# BTB/POZ domain-containing protein KCTD1 (Kctd1) in Mus musculus

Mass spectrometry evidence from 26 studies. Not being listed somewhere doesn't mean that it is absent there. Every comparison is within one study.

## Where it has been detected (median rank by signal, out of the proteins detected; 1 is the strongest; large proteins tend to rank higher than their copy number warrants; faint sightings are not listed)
- preMegE bone marrow progenitors [rank 1600 of 4200 (1 study)]
- hematopoietic progenitor cells [rank 2700 of 6600 (1 study)]
- preCFU-E bone marrow progenitors [rank 2300 of 4400 (1 study)]
- spinal cord stem cell cultures [rank 3400 of 7700 (1 study)]
- cortex [rank 3400 of 6700 (1 study)]
- bone marrow inflammatory monocytes [rank 3400 of 6700 (1 study)]
- blood progenitor cells [rank 3900 of 8300 (1 study)]
- forebrain excitatory neurons [rank 2900 of 4700 (1 study)]
- embryo head [rank 3800 of 7400 (1 study)]
- somites [rank 4000 of 7500 (1 study)]
- brain [rank 3800 of 6900 (3 studies, 3500 to 6700)]
- anterior presomitic mesoderm [rank 4000 of 7500 (1 study)]
- hippocampus [rank 3900 of 6800 (3 studies, 3800 to 4200)]
- posterior presomitic mesoderm [rank 4100 of 7400 (1 study)]
- retina [rank 3900 of 5800 (1 study)]
- ovary [rank 4800 of 7900 (1 study)]
- thymus [rank 4800 of 7900 (2 studies, 4500 to 5100)]
- cerebral cortex [rank 4500 of 7000 (3 studies, 3800 to 4700)]
- primary neurons [rank 5800 of 9200 (1 study)]
- cortical neurons [rank 5700 of 8600 (1 study)]
- striatum [rank 5800 of 8800 (1 study)]

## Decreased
- cytoplasmic fraction of bone marrow cells from INR leukemic mice co-cultured with bone marrow endothelial cells; Compound 27 Elovl1 inhibitor (5 days) vs vehicle: 2.2x (n=3)

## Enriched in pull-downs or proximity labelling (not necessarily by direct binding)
- streptavidin pull-downs of APEX2-biotinylated proteins from the substantia nigra pars compacta of adult mice with Anxa1-Cre-targeted dopamine neurons; Anxa1-Cre APEX2 pull-down vs Cre-negative control, Lrrk2 G2019S vehicle: 160x (n=3)

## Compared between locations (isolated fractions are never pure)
- Mus musculus; preCFU-E vs preMegE, both wild type: 2.1x lower (n=3)

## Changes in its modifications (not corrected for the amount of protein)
- S12 phosphorylation (Q5M956): mouse Ba/F3 cells expressing FLT3-ITD with the insertion in the juxtamembrane domain; quizartinib (24 h) vs untreated: 1.6x higher (n=4)